# SERINC1 Serine incorporator 1, Equus caballus

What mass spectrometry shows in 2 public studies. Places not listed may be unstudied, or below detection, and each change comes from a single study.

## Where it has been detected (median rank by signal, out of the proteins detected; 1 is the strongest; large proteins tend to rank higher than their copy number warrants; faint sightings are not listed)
- myofibroblasts; rank 1800 of 3200 (1 study)
- superficial digital flexor tendon; rank 2600 of 4600 (1 study)

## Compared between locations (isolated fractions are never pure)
- superficial digital flexor tendon vs common digital extensor tendon — Equus caballus — 1.5× higher (n=19)